## Protein abundance in untreated human dermal fibroblasts [1-476 of 2857]

Primary human skin fibroblasts were grown in culture without treatment and lysed in RIPA buffer. The soluble fraction was then measured by label-free SWATH proteomics. These cells are the baseline for a study of how the reducing agent DTT and the growth factor PDGF change fibroblast protein content.

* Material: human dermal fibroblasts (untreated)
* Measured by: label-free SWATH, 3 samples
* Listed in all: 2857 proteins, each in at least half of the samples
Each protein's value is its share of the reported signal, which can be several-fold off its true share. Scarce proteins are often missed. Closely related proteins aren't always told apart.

* VIM – Vimentin; 47000 ppm
* FLNA – Filamin-A; 36000 ppm
* GAPDH – Glyceraldehyde-3-phosphate dehydrogenase; 32000 ppm
* PKM – Pyruvate kinase PKM; 27000 ppm
* MYH9 – Myosin-9; 17000 ppm
* AHNAK – Neuroblast differentiation-associated protein AHNAK; 16000 ppm
* LDHA – L-lactate dehydrogenase A chain; 14000 ppm
* TAGLN – Transgelin; 14000 ppm
* SERPINH1 – Serpin H1; 11000 ppm
* ALDOA – Fructose-bisphosphate aldolase A; 9800 ppm
* HSPA5 – Endoplasmic reticulum chaperone BiP; 9100 ppm
* VCL – Vinculin; 8000 ppm
* S100A6 – Protein S100-A6; 7800 ppm
* LGALS1 – Galectin-1; 7400 ppm
* P4HB – Protein disulfide-isomerase; 7400 ppm
* ANXA1 – Annexin A1; 7300 ppm
* CKAP4 – Cytoskeleton-associated protein 4; 7100 ppm
* TLN1 – Talin-1; 6800 ppm
* ANXA5 – Annexin A5; 6800 ppm
* ACTN1 – Alpha-actinin-1; 6700 ppm
* ENO1 – Alpha-enolase; 6700 ppm
* HSPA8 – Heat shock cognate 71 kDa protein; 6600 ppm
* PPIB – Peptidyl-prolyl cis-trans isomerase B; 6300 ppm
* EEF2 – Elongation factor 2; 6300 ppm
* TPI1 – Triosephosphate isomerase; 6200 ppm
* ALDH1A1 – Aldehyde dehydrogenase 1A1; 6000 ppm
* CALD1 – Caldesmon; 5900 ppm
* PDIA3 – Protein disulfide-isomerase A3; 5800 ppm
* COL1A1 – Collagen alpha-1(I) chain; 5600 ppm
* ANXA2 – Annexin A2; 5300 ppm
* CLTC – Clathrin heavy chain 1; 5300 ppm
* PGK1 – Phosphoglycerate kinase 1; 5200 ppm
* CAVIN1 – Caveolae-associated protein 1; 5000 ppm
* ANXA6 – Annexin A6; 4800 ppm
* HSPB1 – Heat shock protein beta-1; 4500 ppm
* TAGLN2 – Transgelin-2; 4500 ppm
* HSP90B1 – Endoplasmin; 4400 ppm
* MSN – Moesin; 4200 ppm
* WDR1 – WD repeat-containing protein 1; 3900 ppm
* TUBB – Tubulin beta chain; 3600 ppm
* YWHAG – 14-3-3 protein gamma; 3600 ppm
* MYOF – Myoferlin; 3500 ppm
* TKT – Transketolase; 3400 ppm
* ATP5F1B – ATP synthase F(1) complex subunit beta, mitochondrial; 3300 ppm
* ACTN4 – Alpha-actinin-4; 3300 ppm
* ATP5F1A – ATP synthase F(1) complex subunit alpha, mitochondrial; 3100 ppm
* PRDX6 – Peroxiredoxin-6; 2800 ppm
* PRKCSH – Glucosidase 2 subunit beta; 2800 ppm
* PRDX1 – Peroxiredoxin-1; 2800 ppm
* CAP1 – Adenylyl cyclase-associated protein 1; 2700 ppm
* RPL6 – Large ribosomal subunit protein eL6; 2700 ppm
* IQGAP1 – Ras GTPase-activating-like protein IQGAP1; 2700 ppm
* UCHL1 – Ubiquitin carboxyl-terminal hydrolase isozyme L1; 2700 ppm
* CALR – Calreticulin; 2700 ppm
* GSN – Gelsolin; 2600 ppm
* COL1A2 – Collagen alpha-2(I) chain; 2600 ppm
* FKBP10 – Peptidyl-prolyl cis-trans isomerase FKBP10; 2600 ppm
* KRT7 – Keratin, type II cytoskeletal 7; 2500 ppm
* COL6A3 – Collagen alpha-3(VI) chain; 2500 ppm
* MVP – Major vault protein; 2500 ppm
* YWHAZ – 14-3-3 protein zeta/delta; 2500 ppm
* FLNB – Filamin-B; 2400 ppm
* PLEC – Plectin; 2400 ppm
* YWHAE – 14-3-3 protein epsilon; 2300 ppm
* RPL4 – Large ribosomal subunit protein uL4; 2300 ppm
* THBS1 – Thrombospondin-1; 2200 ppm
* GANAB – Neutral alpha-glucosidase AB; 2200 ppm
* DYNC1H1 – Cytoplasmic dynein 1 heavy chain 1; 2200 ppm
* TPM1 – Tropomyosin alpha-1 chain; 2200 ppm
* THY1 – Thy-1 membrane glycoprotein; 2200 ppm
* RPS3 – Small ribosomal subunit protein uS3; 2100 ppm
* HNRNPK – Heterogeneous nuclear ribonucleoprotein K; 2100 ppm
* S100A4 – Protein S100-A4; 2100 ppm
* CYB5R3 – NADH-cytochrome b5 reductase 3; 2100 ppm
* ITGB1 – Integrin beta-1; 2100 ppm
* TPM4 – Tropomyosin alpha-4 chain; 2000 ppm
* ANPEP – Aminopeptidase N; 2000 ppm
* RPS16 – Small ribosomal subunit protein uS9; 2000 ppm
* EEF1G – Elongation factor 1-gamma; 2000 ppm
* CALU – Calumenin; 1900 ppm
* HSP90AA1 – Heat shock protein HSP 90-alpha; 1900 ppm
* RAN – GTP-binding nuclear protein Ran; 1900 ppm
* RPL7 – Large ribosomal subunit protein uL30; 1900 ppm
* COL12A1 – Collagen alpha-1(XII) chain; 1800 ppm
* MAP4 – Microtubule-associated protein 4; 1800 ppm
* GPI – Glucose-6-phosphate isomerase; 1800 ppm
* RPL18 – Large ribosomal subunit protein eL18; 1800 ppm
* RTN4 – Reticulon-4; 1700 ppm
* PLIN3 – Perilipin-3; 1700 ppm
* GDI2 – Rab GDP dissociation inhibitor beta; 1700 ppm
* EHD2 – EH domain-containing protein 2; 1700 ppm
* RPN1 – Dolichyl-diphosphooligosaccharide--protein glycosyltransferase subunit 1; 1700 ppm
* HNRNPA2B1 – Heterogeneous nuclear ribonucleoproteins A2/B1; 1700 ppm
* RPS20 – Small ribosomal subunit protein uS10; 1700 ppm
* RRBP1 – Ribosome-binding protein 1; 1700 ppm
* HDLBP – Vigilin; 1600 ppm
* CFL1 – Cofilin-1; 1600 ppm
* COPA – Coatomer subunit alpha; 1600 ppm
* LMO7 – LIM domain only protein 7; 1600 ppm
* CTSB – Cathepsin B; 1600 ppm
* HSPD1 – 60 kDa heat shock protein, mitochondrial; 1600 ppm
* DPYSL2 – Dihydropyrimidinase-related protein 2; 1600 ppm
* PHGDH – D-3-phosphoglycerate dehydrogenase; 1600 ppm
* PFN1 – Profilin-1; 1600 ppm
* LMNA – Prelamin-A/C; 1500 ppm
* ACTR2 – Actin-related protein 2; 1500 ppm
* UBA1 – Ubiquitin-like modifier-activating enzyme 1; 1500 ppm
* PSAT1 – Phosphoserine aminotransferase; 1500 ppm
* SND1 – Staphylococcal nuclease domain-containing protein 1; 1500 ppm
* VCP – Transitional endoplasmic reticulum ATPase; 1500 ppm
* PDIA6 – Protein disulfide-isomerase A6; 1500 ppm
* EIF4A1 – Eukaryotic initiation factor 4A-I; 1400 ppm
* RPL7A – Large ribosomal subunit protein eL8; 1400 ppm
* RPSA – Small ribosomal subunit protein uS2; 1400 ppm
* PDIA4 – Protein disulfide-isomerase A4; 1400 ppm
* RPLP2 – Large ribosomal subunit protein P2; 1400 ppm
* RPL14 – Large ribosomal subunit protein eL14; 1400 ppm
* CCT8 – T-complex protein 1 subunit theta; 1400 ppm
* RPS8 – Small ribosomal subunit protein eS8; 1400 ppm
* HSP90AB1 – Heat shock protein HSP 90-beta; 1400 ppm
* FHL1 – Four and a half LIM domains protein 1; 1300 ppm
* PPIA – Peptidyl-prolyl cis-trans isomerase A; 1300 ppm
* SPTAN1 – Spectrin alpha chain, non-erythrocytic 1; 1300 ppm
* MYO1C – Unconventional myosin-Ic; 1300 ppm
* NCL – Nucleolin; 1300 ppm
* RPS6 – Small ribosomal subunit protein eS6; 1300 ppm
* CLIC1 – Chloride intracellular channel protein 1; 1300 ppm
* RNH1 – Ribonuclease inhibitor; 1300 ppm
* FASN – Fatty acid synthase; 1300 ppm
* HNRNPM – Heterogeneous nuclear ribonucleoprotein M; 1300 ppm
* CCT2 – T-complex protein 1 subunit beta; 1300 ppm
* KPNB1 – Importin subunit beta-1; 1200 ppm
* SEPTIN9 – Septin-9; 1200 ppm
* TPM3 – Tropomyosin alpha-3 chain; 1200 ppm
* ACLY – ATP-citrate synthase; 1200 ppm
* P4HA1 – Prolyl 4-hydroxylase subunit alpha-1; 1200 ppm
* AARS1 – Alanine--tRNA ligase, cytoplasmic; 1200 ppm
* RPL10A – Large ribosomal subunit protein uL1; 1200 ppm
* TXN – Thioredoxin; 1200 ppm
* LDHB – L-lactate dehydrogenase B chain; 1200 ppm
* RPL5 – Large ribosomal subunit protein uL18; 1200 ppm
* G6PD – Glucose-6-phosphate 1-dehydrogenase; 1200 ppm
* SPTBN1 – Spectrin beta chain, non-erythrocytic 1; 1200 ppm
* RPS9 – Small ribosomal subunit protein uS4; 1200 ppm
* RPS2 – Small ribosomal subunit protein uS5; 1200 ppm
* CNN2 – Calponin-2; 1200 ppm
* FSCN1 – Fascin; 1200 ppm
* MDH2 – Malate dehydrogenase, mitochondrial; 1200 ppm
* RPS18 – Small ribosomal subunit protein uS13; 1200 ppm
* ACTR3 – Actin-related protein 3; 1100 ppm
* EIF3A – Eukaryotic translation initiation factor 3 subunit A; 1100 ppm
* MYL6 – Myosin light polypeptide 6; 1100 ppm
* PRKDC – DNA-dependent protein kinase catalytic subunit; 1100 ppm
* EPRS1 – Bifunctional glutamate/proline--tRNA ligase; 1100 ppm
* CCT4 – T-complex protein 1 subunit delta; 1100 ppm
* RPS25 – Small ribosomal subunit protein eS25; 1100 ppm
* UGDH – UDP-glucose 6-dehydrogenase; 1100 ppm
* MYLK – Myosin light chain kinase, smooth muscle; 1100 ppm
* PSMD11 – 26S proteasome non-ATPase regulatory subunit 11; 1100 ppm
* HSPA9 – Stress-70 protein, mitochondrial; 1100 ppm
* CAV1 – Caveolin-1; 1100 ppm
* CCT3 – T-complex protein 1 subunit gamma; 1100 ppm
* NPM1 – Nucleophosmin; 1100 ppm
* LRRC59 – Leucine-rich repeat-containing protein 59; 1100 ppm
* TGM2 – Protein-glutamine gamma-glutamyltransferase 2; 1000 ppm
* H1-5 – Histone H1.5; 1000 ppm
* SEPTIN2 – Septin-2; 1000 ppm
* XRCC6 – X-ray repair cross-complementing protein 6; 1000 ppm
* MAP1B – Microtubule-associated protein 1B; 1000 ppm
* KRT1 – Keratin, type II cytoskeletal 1; 1000 ppm
* NES – Nestin; 1000 ppm
* CAND1 – Cullin-associated NEDD8-dissociated protein 1; 990 ppm
* SLC25A3 – Solute carrier family 25 member 3; 990 ppm
* ARPC2 – Actin-related protein 2/3 complex subunit 2; 990 ppm
* CLIC4 – Chloride intracellular channel protein 4; 980 ppm
* RPS15A – Small ribosomal subunit protein uS8; 980 ppm
* LIMA1 – LIM domain and actin-binding protein 1; 970 ppm
* CTTN – Src substrate cortactin; 970 ppm
* COPB2 – Coatomer subunit beta'; 970 ppm
* RPS3A – Small ribosomal subunit protein eS1; 950 ppm
* PRDX5 – Peroxiredoxin-5, mitochondrial; 940 ppm
* CAPZB – F-actin-capping protein subunit beta; 940 ppm
* MDH1 – Malate dehydrogenase, cytoplasmic; 940 ppm
* RACK1 – Small ribosomal subunit protein RACK1; 940 ppm
* RPL8 – Large ribosomal subunit protein uL2; 940 ppm
* CD44 – CD44 antigen; 940 ppm
* YARS1 – Tyrosine--tRNA ligase, cytoplasmic; 930 ppm
* LASP1 – LIM and SH3 domain protein 1; 930 ppm
* ABT1 – Activator of basal transcription 1; 920 ppm
* COPB1 – Coatomer subunit beta; 900 ppm
* P08107 – Heat shock 70 kDa protein; 900 ppm
* PFKP – ATP-dependent 6-phosphofructokinase, platelet type; 900 ppm
* FN1 – Fibronectin; 900 ppm
* TUBB6 – Tubulin beta-6 chain; 890 ppm
* RPS11 – Small ribosomal subunit protein uS17; 880 ppm
* DSTN – Destrin; 880 ppm
* CSRP1 – Cysteine and glycine-rich protein 1; 870 ppm
* CD59 – CD59 glycoprotein; 870 ppm
* CANX – Calnexin; 870 ppm
* PDCD6IP – Programmed cell death 6-interacting protein; 870 ppm
* ANXA11 – Annexin A11; 860 ppm
* P4HA2 – Prolyl 4-hydroxylase subunit alpha-2; 860 ppm
* FKBP9 – Peptidyl-prolyl cis-trans isomerase FKBP9; 850 ppm
* NARS1 – Asparagine--tRNA ligase, cytoplasmic; 850 ppm
* CNN3 – Calponin-3; 850 ppm
* FERMT2 – Fermitin family homolog 2; 840 ppm
* RARS1 – Arginine--tRNA ligase, cytoplasmic; 840 ppm
* TALDO1 – Transaldolase; 820 ppm
* RCN1 – Reticulocalbin-1; 820 ppm
* MYH10 – Myosin-10; 820 ppm
* COTL1 – Coactosin-like protein; 810 ppm
* RPN2 – Dolichyl-diphosphooligosaccharide--protein glycosyltransferase subunit 2; 810 ppm
* PTK7 – Inactive tyrosine-protein kinase 7; 810 ppm
* SRSF11 – Serine/arginine-rich splicing factor 11; 800 ppm
* VARS1 – Valine--tRNA ligase; 800 ppm
* PGAM1 – Phosphoglycerate mutase 1; 800 ppm
* CAPN2 – Calpain-2 catalytic subunit; 800 ppm
* GCN1 – Stalled ribosome sensor GCN1; 800 ppm
* CAPN1 – Calpain-1 catalytic subunit; 800 ppm
* DARS1 – Aspartate--tRNA ligase, cytoplasmic; 800 ppm
* RPL30 – Large ribosomal subunit protein eL30; 800 ppm
* CCT5 – T-complex protein 1 subunit epsilon; 790 ppm
* RPL12 – Large ribosomal subunit protein uL11; 790 ppm
* NPEPPS – Puromycin-sensitive aminopeptidase; 780 ppm
* PDLIM7 – PDZ and LIM domain protein 7; 780 ppm
* S100A11 – Protein S100-A11; 780 ppm
* ARHGDIA – Rho GDP-dissociation inhibitor 1; 780 ppm
* GARS1 – Glycine--tRNA ligase; 770 ppm
* TCP1 – T-complex protein 1 subunit alpha; 770 ppm
* KRT18 – Keratin, type I cytoskeletal 18; 770 ppm
* PLS3 – Plastin-3; 770 ppm
* TARS1 – Threonine--tRNA ligase 1, cytoplasmic; 760 ppm
* ARF4 – ADP-ribosylation factor 4; 750 ppm
* RPL22 – Large ribosomal subunit protein eL22; 750 ppm
* HNRNPU – Heterogeneous nuclear ribonucleoprotein U; 750 ppm
* RPL27 – Large ribosomal subunit protein eL27; 750 ppm
* SEC22B – Vesicle-trafficking protein SEC22b; 750 ppm
* EEF1D – Elongation factor 1-delta; 730 ppm
* RPS14 – Small ribosomal subunit protein uS11; 720 ppm
* ESYT1 – Extended synaptotagmin-1; 720 ppm
* RPS12 – Small ribosomal subunit protein eS12; 720 ppm
* HSPA2 – Heat shock-related 70 kDa protein 2; 710 ppm
* ZYX – Zyxin; 700 ppm
* PA2G4 – Proliferation-associated protein 2G4; 700 ppm
* SARS1 – Serine--tRNA ligase, cytoplasmic; 700 ppm
* STIP1 – Stress-induced-phosphoprotein 1; 700 ppm
* DDB1 – DNA damage-binding protein 1; 690 ppm
* TXNDC5 – Thioredoxin domain-containing protein 5; 690 ppm
* NIBAN2 – Protein Niban 2; 690 ppm
* HSPA4 – Heat shock 70 kDa protein 4; 690 ppm
* CNN1 – Calponin-1; 680 ppm
* CCT7 – T-complex protein 1 subunit eta; 680 ppm
* RPL9 – Large ribosomal subunit protein uL6; 670 ppm
* RPL23A – Large ribosomal subunit protein uL23; 660 ppm
* CAVIN3 – Caveolae-associated protein 3; 650 ppm
* EIF4G1 – Eukaryotic translation initiation factor 4 gamma 1; 650 ppm
* SEC31A – Protein transport protein Sec31A; 650 ppm
* ARCN1 – Coatomer subunit delta; 640 ppm
* ATP2B4 – Plasma membrane calcium-transporting ATPase 4; 640 ppm
* PHB2 – Prohibitin-2; 640 ppm
* PARK7 – Parkinson disease protein 7; 640 ppm
* EHD1 – EH domain-containing protein 1; 640 ppm
* DCTN2 – Dynactin subunit 2; 640 ppm
* IPO5 – Importin-5; 640 ppm
* PCBP1 – Poly(rC)-binding protein 1; 630 ppm
* EEA1 – Early endosome antigen 1; 630 ppm
* COPG1 – Coatomer subunit gamma-1; 630 ppm
* LRP1 – Prolow-density lipoprotein receptor-related protein 1; 620 ppm
* AKAP12 – A-kinase anchor protein 12; 620 ppm
* KHSRP – Far upstream element-binding protein 2; 620 ppm
* RAB7A – Ras-related protein Rab-7a; 610 ppm
* DHX9 – ATP-dependent RNA helicase A; 610 ppm
* YWHAQ – 14-3-3 protein theta; 610 ppm
* NONO – Non-POU domain-containing octamer-binding protein; 610 ppm
* P62158 – Calmodulin; 610 ppm
* AP2A1 – AP-2 complex subunit alpha-1; 610 ppm
* TXNRD1 – Thioredoxin reductase 1, cytoplasmic; 610 ppm
* PHB1 – Prohibitin 1; 600 ppm
* VDAC1 – Non-selective voltage-gated ion channel VDAC1; 600 ppm
* PRDX4 – Peroxiredoxin-4; 600 ppm
* IARS1 – Isoleucine--tRNA ligase, cytoplasmic; 600 ppm
* ALDOC – Fructose-bisphosphate aldolase C; 590 ppm
* DDOST – Dolichyl-diphosphooligosaccharide--protein glycosyltransferase 48 kDa subunit; 590 ppm
* FHL2 – Four and a half LIM domains protein 2; 590 ppm
* GOT2 – Aspartate aminotransferase, mitochondrial; 590 ppm
* PYGB – Glycogen phosphorylase, brain form; 590 ppm
* CTNNA1 – Catenin alpha-1; 590 ppm
* SEPTIN7 – Septin-7; 590 ppm
* KRT10 – Keratin, type I cytoskeletal 10; 590 ppm
* KRT19 – Keratin, type I cytoskeletal 19; 590 ppm
* RPL23 – Large ribosomal subunit protein uL14; 570 ppm
* TMEM43 – Transmembrane protein 43; 570 ppm
* GNAI2 – Guanine nucleotide-binding protein G(i) subunit alpha-2; 570 ppm
* CCT6A – T-complex protein 1 subunit zeta; 570 ppm
* COL6A1 – Collagen alpha-1(VI) chain; 570 ppm
* SPARC – SPARC; 570 ppm
* GFPT1 – Glutamine--fructose-6-phosphate aminotransferase [isomerizing] 1; 570 ppm
* YWHAH – 14-3-3 protein eta; 560 ppm
* TUFM – Elongation factor Tu, mitochondrial; 560 ppm
* MTHFD1 – C-1-tetrahydrofolate synthase, cytoplasmic; 560 ppm
* AHCY – Adenosylhomocysteinase; 560 ppm
* PSMA1 – Proteasome subunit alpha type-1; 560 ppm
* DDX1 – ATP-dependent RNA helicase DDX1; 560 ppm
* PDLIM5 – PDZ and LIM domain protein 5; 560 ppm
* HK1 – Hexokinase-1; 550 ppm
* RCN3 – Reticulocalbin-3; 550 ppm
* HADHB – Trifunctional enzyme subunit beta, mitochondrial; 550 ppm
* MYO1B – Unconventional myosin-Ib; 550 ppm
* UGGT1 – UDP-glucose:glycoprotein glucosyltransferase 1; 540 ppm
* EZR – Ezrin; 540 ppm
* IDH2 – Isocitrate dehydrogenase [NADP], mitochondrial; 540 ppm
* LMAN1 – Protein ERGIC-53; 540 ppm
* BSG – Basigin; 540 ppm
* RPS21 – Small ribosomal subunit protein eS21; 540 ppm
* UGP2 – UTP--glucose-1-phosphate uridylyltransferase; 540 ppm
* PALLD – Palladin; 540 ppm
* RPS28 – Small ribosomal subunit protein eS28; 540 ppm
* PSMD1 – 26S proteasome non-ATPase regulatory subunit 1; 530 ppm
* QARS1 – Glutamine--tRNA ligase; 530 ppm
* KIF5B – Kinesin-1 heavy chain; 520 ppm
* PRDX2 – Peroxiredoxin-2; 520 ppm
* ARPC5 – Actin-related protein 2/3 complex subunit 5; 520 ppm
* COL6A2 – Collagen alpha-2(VI) chain; 510 ppm
* PGM1 – Phosphoglucomutase-1; 510 ppm
* PPP2R1A – Serine/threonine-protein phosphatase 2A 65 kDa regulatory subunit A alpha isoform; 510 ppm
* PLOD1 – Procollagen-lysine,2-oxoglutarate 5-dioxygenase 1; 510 ppm
* PEA15 – Astrocytic phosphoprotein PEA-15; 510 ppm
* ADH5 – Alcohol dehydrogenase class-3; 510 ppm
* ACADVL – Very long-chain specific acyl-CoA dehydrogenase, mitochondrial; 510 ppm
* ASS1 – Argininosuccinate synthase; 510 ppm
* HADHA – Trifunctional enzyme subunit alpha, mitochondrial; 510 ppm
* RPS19 – Small ribosomal subunit protein eS19; 500 ppm
* AP2B1 – AP-2 complex subunit beta; 500 ppm
* CSPG4 – Chondroitin sulfate proteoglycan 4; 500 ppm
* RPL36 – Large ribosomal subunit protein eL36; 500 ppm
* TNC – Tenascin; 500 ppm
* PRDX3 – Thioredoxin-dependent peroxide reductase, mitochondrial; 500 ppm
* ATIC – Bifunctional purine biosynthesis protein ATIC; 500 ppm
* PGD – 6-phosphogluconate dehydrogenase, decarboxylating; 500 ppm
* CARS1 – Cysteine--tRNA ligase, cytoplasmic; 500 ppm
* RPL15 – Large ribosomal subunit protein eL15; 490 ppm
* SET – Protein SET; 490 ppm
* HNRNPD – Heterogeneous nuclear ribonucleoprotein D0; 490 ppm
* SHMT2 – Serine hydroxymethyltransferase, mitochondrial; 490 ppm
* TFRC – Transferrin receptor protein 1; 490 ppm
* PDLIM1 – PDZ and LIM domain protein 1; 490 ppm
* GSTP1 – Glutathione S-transferase P; 490 ppm
* EIF2S1 – Eukaryotic translation initiation factor 2 subunit 1; 480 ppm
* PSMD2 – 26S proteasome non-ATPase regulatory subunit 2; 480 ppm
* YWHAB – 14-3-3 protein beta/alpha; 480 ppm
* ANXA4 – Annexin A4; 480 ppm
* P3H1 – Prolyl 3-hydroxylase 1; 480 ppm
* RPL31 – Large ribosomal subunit protein eL31; 480 ppm
* RPL18A – Large ribosomal subunit protein eL20; 480 ppm
* VAT1 – Synaptic vesicle membrane protein VAT-1 homolog; 480 ppm
* GSTO1 – Glutathione S-transferase omega-1; 470 ppm
* CTSD – Cathepsin D; 470 ppm
* ATP2A2 – Sarcoplasmic/endoplasmic reticulum calcium ATPase 2; 470 ppm
* ATP1A1 – Sodium/potassium-transporting ATPase subunit alpha-1; 470 ppm
* TPD52L2 – Tumor protein D54; 470 ppm
* WARS1 – Tryptophan--tRNA ligase, cytoplasmic; 470 ppm
* STAT1 – Signal transducer and activator of transcription 1-alpha/beta; 470 ppm
* HSD17B4 – Peroxisomal multifunctional enzyme type 2; 470 ppm
* LARS1 – Leucine--tRNA ligase, cytoplasmic; 470 ppm
* EIF3B – Eukaryotic translation initiation factor 3 subunit B; 470 ppm
* RPL3 – Large ribosomal subunit protein uL3; 470 ppm
* LGALS3 – Galectin-3; 470 ppm
* DCTN1 – Dynactin subunit 1; 470 ppm
* EEF1B2 – Elongation factor 1-beta; 460 ppm
* MACF1 – Microtubule-actin cross-linking factor 1, isoforms 1/2/3/4/5; 460 ppm
* PSMA6 – Proteasome subunit alpha type-6; 460 ppm
* ANXA7 – Annexin A7; 460 ppm
* PSMA5 – Proteasome subunit alpha type-5; 460 ppm
* ASPH – Aspartyl/asparaginyl beta-hydroxylase; 460 ppm
* PRMT1 – Protein arginine N-methyltransferase 1; 450 ppm
* PGLS – 6-phosphogluconolactonase; 450 ppm
* GDI1 – Rab GDP dissociation inhibitor alpha; 450 ppm
* RPL35 – Large ribosomal subunit protein uL29; 450 ppm
* CTNND1 – Catenin delta-1; 450 ppm
* A6NL28 – (deleted); 450 ppm
* NSF – Vesicle-fusing ATPase; 450 ppm
* PSMD3 – 26S proteasome non-ATPase regulatory subunit 3; 440 ppm
* PSMB1 – Proteasome subunit beta type-1; 440 ppm
* SRSF1 – Serine/arginine-rich splicing factor 1; 440 ppm
* ATP6V1A – V-type proton ATPase catalytic subunit A; 440 ppm
* XRCC5 – X-ray repair cross-complementing protein 5; 440 ppm
* RPL32 – Large ribosomal subunit protein eL32; 440 ppm
* ERP44 – Endoplasmic reticulum resident protein 44; 440 ppm
* PEBP1 – Phosphatidylethanolamine-binding protein 1; 440 ppm
* SSB – Lupus La protein; 430 ppm
* CRYAB – Alpha-crystallin B chain; 430 ppm
* SEC23A – Protein transport protein Sec23A; 430 ppm
* USO1 – General vesicular transport factor p115; 430 ppm
* HINT1 – Adenosine 5'-monophosphoramidase HINT1; 430 ppm
* HYOU1 – Hypoxia up-regulated protein 1; 430 ppm
* RPL13 – Large ribosomal subunit protein eL13; 430 ppm
* TRIM28 – Transcription intermediary factor 1-beta; 420 ppm
* CD151 – CD151 antigen; 420 ppm
* RUVBL2 – RuvB-like 2; 420 ppm
* TRIM4 – E3 ubiquitin-protein ligase TRIM4; 420 ppm
* HP1BP3 – Heterochromatin protein 1-binding protein 3; 420 ppm
* PAFAH1B1 – Platelet-activating factor acetylhydrolase IB subunit beta; 420 ppm
* CSE1L – Exportin-2; 420 ppm
* ALDH7A1 – Alpha-aminoadipic semialdehyde dehydrogenase; 410 ppm
* RPS7 – Small ribosomal subunit protein eS7; 410 ppm
* VDAC2 – Non-selective voltage-gated ion channel VDAC2; 410 ppm
* PSMA3 – Proteasome subunit alpha type-3; 410 ppm
* NNMT – Nicotinamide N-methyltransferase; 410 ppm
* SYNCRIP – Heterogeneous nuclear ribonucleoprotein Q; 410 ppm
* UTRN – Utrophin; 400 ppm
* RUVBL1 – RuvB-like 1; 400 ppm
* TNKS1BP1 – 182 kDa tankyrase-1-binding protein; 400 ppm
* SERPINB6 – Serpin B6; 400 ppm
* HSPE1 – 10 kDa heat shock protein, mitochondrial; 400 ppm
* RAI14 – Ankycorbin; 400 ppm
* RPL19 – Large ribosomal subunit protein eL19; 400 ppm
* CUL4B – Cullin-4B; 400 ppm
* ETF1 – Eukaryotic peptide chain release factor subunit 1; 390 ppm
* RPS5 – Small ribosomal subunit protein uS7; 390 ppm
* NQO1 – NAD(P)H dehydrogenase [quinone] 1; 390 ppm
* APMAP – Adipocyte plasma membrane-associated protein; 390 ppm
* CBR1 – Carbonyl reductase [NADPH] 1; 390 ppm
* ACOT7 – Cytosolic acyl coenzyme A thioester hydrolase; 390 ppm
* MYO9B – Unconventional myosin-IXb; 390 ppm
* CDC42 – Cell division control protein 42 homolog; 390 ppm
* GNB1 – Guanine nucleotide-binding protein G(I)/G(S)/G(T) subunit beta-1; 380 ppm
* PFKL – ATP-dependent 6-phosphofructokinase, liver type; 380 ppm
* PPP4R1 – Serine/threonine-protein phosphatase 4 regulatory subunit 1; 380 ppm
* VPS35 – Vacuolar protein sorting-associated protein 35; 380 ppm
* IMPDH2 – Inosine-5'-monophosphate dehydrogenase 2; 380 ppm
* COL3A1 – Collagen alpha-1(III) chain; 380 ppm
* PSMA4 – Proteasome subunit alpha type-4; 380 ppm
* PPP1R12A – Protein phosphatase 1 regulatory subunit 12A; 380 ppm
* RANGAP1 – Ran GTPase-activating protein 1; 380 ppm
* MATR3 – Matrin-3; 370 ppm
* TUBA1C – Tubulin alpha-1C chain; 370 ppm
* PCK2 – Phosphoenolpyruvate carboxykinase [GTP], mitochondrial; 370 ppm
* CS – Citrate synthase, mitochondrial; 370 ppm
* GBE1 – 1,4-alpha-glucan-branching enzyme; 370 ppm
* CAPZA1 – F-actin-capping protein subunit alpha-1; 370 ppm
* USP5 – Ubiquitin carboxyl-terminal hydrolase 5; 370 ppm
* IMMT – MICOS complex subunit MIC60; 370 ppm
* ETFB – Electron transfer flavoprotein subunit beta; 370 ppm
* RPS13 – Small ribosomal subunit protein uS15; 370 ppm
* KRT9 – Keratin, type I cytoskeletal 9; 360 ppm
* PAICS – Bifunctional phosphoribosylaminoimidazole carboxylase/phosphoribosylaminoimidazole succinocarboxamide synthetase; 360 ppm
* NUDC – Nuclear migration protein nudC; 360 ppm
* PSMC2 – 26S proteasome regulatory subunit 7; 360 ppm
* RPL38 – Large ribosomal subunit protein eL38; 360 ppm
* ARPC3 – Actin-related protein 2/3 complex subunit 3; 360 ppm
* HNRNPA3 – Heterogeneous nuclear ribonucleoprotein A3; 360 ppm
* RPL17 – Large ribosomal subunit protein uL22; 360 ppm
* ILF3 – Interleukin enhancer-binding factor 3; 360 ppm
* EIF3L – Eukaryotic translation initiation factor 3 subunit L; 360 ppm
* DNM2 – Dynamin-2; 360 ppm
* MYL9 – Myosin regulatory light polypeptide 9; 360 ppm
* PSAP – Prosaposin; 360 ppm
* SEPTIN11 – Septin-11; 360 ppm
* NT5E – 5'-nucleotidase; 350 ppm
* SCP2 – Sterol carrier protein 2; 350 ppm
* BCAP31 – B-cell receptor-associated protein 31; 350 ppm
* DDX17 – Probable ATP-dependent RNA helicase DDX17; 350 ppm
* TMED10 – Transmembrane emp24 domain-containing protein 10; 350 ppm
* SH3BGRL3 – SH3 domain-binding glutamic acid-rich-like protein 3; 350 ppm
* LAMP1 – Lysosome-associated membrane glycoprotein 1; 350 ppm
* RTCB – RNA-splicing ligase RtcB homolog; 350 ppm
* PSMD13 – 26S proteasome non-ATPase regulatory subunit 13; 350 ppm
* RPL11 – Large ribosomal subunit protein uL5; 340 ppm
* KRT2 – Keratin, type II cytoskeletal 2 epidermal; 340 ppm
* MME – Neprilysin; 340 ppm
* TBC1D15 – TBC1 domain family member 15; 330 ppm
* AP2M1 – AP-2 complex subunit mu; 330 ppm
* FARSB – Phenylalanine--tRNA ligase beta subunit; 330 ppm
* KTN1 – Kinectin; 330 ppm
* IPO7 – Importin-7; 330 ppm
* CTNNB1 – Catenin beta-1; 330 ppm

Vimentin, filamin-A, non-muscle myosin and glycolytic enzymes such as GAPDH, pyruvate kinase and lactate dehydrogenase lead the list, as expected for cultured mesenchymal cells. The collagen-processing machinery also ranks high: the collagen chaperone SERPINH1, the disulfide isomerases P4HB and PDIA3, BiP and cyclophilin B all rank near the top, along with type I collagen itself. Transgelin and caldesmon point to a myofibroblast-like, contractile character that is common in cultured dermal fibroblasts. Values are each protein's share of the total measured signal, not absolute amounts.